**SYNGR1, Synaptogyrin 1, Macaca mulatta [A0A1D5Q8X0]**

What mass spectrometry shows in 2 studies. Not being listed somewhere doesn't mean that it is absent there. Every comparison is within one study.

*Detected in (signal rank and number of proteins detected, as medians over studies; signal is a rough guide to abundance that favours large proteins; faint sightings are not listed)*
- supramarginal gyrus — no. 47 of 6200 (1 study)
- hippocampus — no. 67 of 5800 (1 study)
- frontal pole — no. 120 of 6000 (1 study)
- superior temporal gyrus — no. 160 of 6000 (1 study)
- entorhinal cortex — no. 100 of 1300 (1 study)
- hypothalamus — no. 260 of 6100 (1 study)
- primary visual cortex — no. 180 of 1200 (1 study)
- dorsolateral prefrontal cortex — no. 200 of 1100 (1 study)
- pituitary gland — no. 1300 of 7200 (1 study)
- kidney — no. 1400 of 5900 (1 study)
- ovary — no. 1300 of 4400 (1 study)
- pancreas — no. 1800 of 5300 (1 study)
- adrenal gland — no. 2100 of 7100 (1 study)
- uterus — no. 2400 of 4800 (1 study)
- cecum — no. 3000 of 6500 (1 study)
- thymus — no. 3200 of 6800 (1 study)
- skin of back — no. 3000 of 5300 (1 study)
- thyroid gland — no. 3200 of 5000 (1 study)
- fallopian tube — no. 3600 of 6400 (1 study)
- lung — no. 3900 of 6200 (1 study)
- ileocecum — no. 3600 of 5300 (1 study)
- spleen — no. 4200 of 6400 (1 study)